**Asrgl1, Isoaspartyl peptidase/L-asparaginase, Rattus norvegicus**

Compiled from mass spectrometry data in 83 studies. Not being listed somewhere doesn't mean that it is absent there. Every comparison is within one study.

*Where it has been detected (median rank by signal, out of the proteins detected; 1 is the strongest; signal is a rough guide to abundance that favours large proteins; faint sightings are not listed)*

- spermatids; no. 25 of 4200 (1 study)
- spermatocytes; no. 36 of 4300 (1 study)
- testis; no. 60 of 3000 (4 studies, 58 to 68)
- oligodendrocyte precursor cells; no. 100 of 3400 (1 study)
- lateral septum; no. 170 of 3800 (1 study)
- frontal cortex; no. 270 of 5800 (2 studies, 110 to 430)
- medial amygdala; no. 240 of 4500 (1 study)
- medial prefrontal cortex; no. 400 of 4500 (1 study)
- hippocampus; no. 410 of 4200 (10 studies, middle half 340 to 490)
- brain; no. 360 of 3200 (9 studies, middle half 320 to 390)
- neocortex; no. 390 of 3300 (1 study)
- nucleus accumbens; no. 520 of 5900 (2 studies, 510 to 530)
- spinal cord; no. 590 of 5500 (4 studies, 420 to 1400)
- cerebral cortex; no. 580 of 3900 (1 study)
- trigeminal ganglion; no. 660 of 4800 (1 study)
- retina; no. 250 of 690 (1 study)
- Sertoli cells; no. 670 of 4400 (1 study)
- kidney; no. 650 of 4000 (6 studies, 390 to 860)
- kidney tubules; no. 830 of 5900 (1 study)
- urine; no. 510 of 1900 (1 study)
- visual cortex; no. 540 of 1900 (1 study)
- spinal dorsal horn; no. 580 of 1700 (1 study)
- cerebellar white matter; no. 1000 of 4900 (1 study)
- cerebellum molecular layer; no. 1000 of 5100 (1 study)
- PC12 cells; no. 950 of 3600 (3 studies, 600 to 1400)
- cultured neuronal cells; no. 1300 of 6300 (1 study)
- cortical neurons; no. 950 of 3300 (2 studies, 890 to 1000)
- liver; no. 970 of 3500 (10 studies, middle half 860 to 1200)
- ependymal cells; no. 580 of 1100 (1 study)
- neurointermediate lobe of pituitary; no. 1500 of 7400 (2 studies, 1500 to 1600)
- glomerulus; no. 1500 of 6200 (1 study)
- heart left ventricle; no. 1300 of 3400 (3 studies, 1300 to 2100)
- RCS cells; no. 1300 of 3400 (1 study)
- cardiomyocytes; no. 1700 of 5500 (1 study)
- heart; no. 1500 of 4300 (8 studies, middle half 1400 to 2000)
- prostate; no. 1500 of 3900 (1 study)
- left atrium; no. 1900 of 5600 (1 study)
- right atrium; no. 1900 of 5700 (1 study)
- left ventricle; no. 1900 of 5400 (1 study)
- right ventricle; no. 2000 of 5300 (1 study)
- INS-1E cells; no. 2900 of 10000 (1 study)
- primary hepatocytes; no. 1500 of 2200 (1 study)
- INS-1 832/13 cells; no. 1800 of 3200 (1 study)
- skeletal muscle; no. 1700 of 2600 (2 studies, 1100 to 2300)
- lung; no. 3000 of 7600 (2 studies, 2900 to 3000)
- NR8383 cells; no. 2800 of 6000 (1 study)
- bone marrow mesenchymal stromal cells; no. 3200 of 7300 (1 study)
- heart primordium; no. 4100 of 7200 (1 study)
- primitive heart tube; no. 4600 of 7100 (1 study)

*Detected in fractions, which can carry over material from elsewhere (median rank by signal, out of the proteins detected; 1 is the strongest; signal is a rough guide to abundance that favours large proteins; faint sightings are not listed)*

- spermatids, manchette; no. 120 of 1700 (1 study)
- juxtamedullary renal cortex, depleted of abundant proteins; no. 270 of 1500 (1 study)
- frontal cortex, synaptosomes; no. 620 of 6700 (1 study)
- outer renal cortex, depleted of abundant proteins; no. 380 of 1500 (1 study)
- striatum, membranes; no. 500 of 2400 (1 study)
- hippocampus, synaptosomes; no. 500 of 2100 (1 study)
- hippocampus, synaptoneurosomes; no. 760 of 3800 (1 study)
- INS-1E cells, cytoplasm; no. 1200 of 6800 (1 study)

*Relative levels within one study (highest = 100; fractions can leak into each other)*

- testis 100, kidney 30, brain 30, liver 5, down to lung 1
- testis 100, kidney 11, skeletal muscle 2, lung 1
- testis 100, brain 44, kidney 14, liver 5
- fractions of INS-1E cells: cytoplasm 100, whole 25, membranes 1, nucleus 1

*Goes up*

- 3 days of differentiation vs undifferentiated myoblasts, in membrane-enriched fraction of rat L6 myoblast cell line differentiated into myotubes: 1.7x (n=3)
- 7-day myotubes vs undifferentiated myoblasts, in membrane-enriched fraction of rat L6 myoblast cell line differentiated into myotubes: 2.3x (n=3)
- pork protein diet vs casein diet, in liver of male Sprague-Dawley rats: 1.8x (n=10)

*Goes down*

- angiotumoroid (tumor cells plus microvascular fragments) vs tumor cell spheroid, in angiotumoroids of primary rat breast tumor cells co-cultured with adipose-derived microvascular fragments in low-attachment culture vs spheroids of primary rat breast tumor cells grown in low-attachment culture: 2.3x (n=4)
- angiotumoroid (tumor cells plus microvascular fragments) vs microvascular fragment spheroid, in angiotumoroids of primary rat breast tumor cells co-cultured with adipose-derived microvascular fragments in low-attachment culture vs spheroids of rat adipose-derived microvascular fragments grown in low-attachment culture: 2.1x (n=4)

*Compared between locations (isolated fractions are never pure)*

- brain vs liver, in Rattus norvegicus: 7.2x higher (n=3)
- defect callus with scaffold vs contralateral bone, non-diabetic rats, 21 days, in femoral bone tissue of rats: 1.5x lower (n=4)
- defect callus with scaffold vs contralateral bone, diabetic rats, 21 days, in femoral bone tissue of rats: 1.8x lower (n=4)
- cytoplasm vs total lysate, in Rattus norvegicus INS-1E cells: 2.9x higher (n=3)
- membrane fraction vs total lysate, in Rattus norvegicus INS-1E cells: 28x lower (n=3)
- nucleus vs total lysate, in Rattus norvegicus INS-1E cells: 34x lower (n=3)
- kidney vs lung, in Rattus norvegicus: 30x higher (n=8, technical repeats)
- kidney vs liver, in Rattus norvegicus: 2.5x higher (n=3)
- tubules vs glomeruli, after ex vivo perifusion, in Rattus norvegicus: 3.6x higher (n=3)
- liver vs brain, in Rattus norvegicus: 6.5x lower (n=8, technical repeats)
- lung vs kidney, in Rattus norvegicus: 8.6x lower (n=4)
- skeletal muscle vs liver, both fresh frozen, in Rattus norvegicus: 1.8x lower (n=4)
- leg muscle vs kidney, in Rattus norvegicus: 5.7x lower (n=4)
- testis vs liver, both fresh frozen, in Rattus norvegicus: 24x higher (n=4)
- testis vs kidney, in Rattus norvegicus: 9x higher (n=4)
- testis vs liver, in Rattus norvegicus: 17x higher (n=3)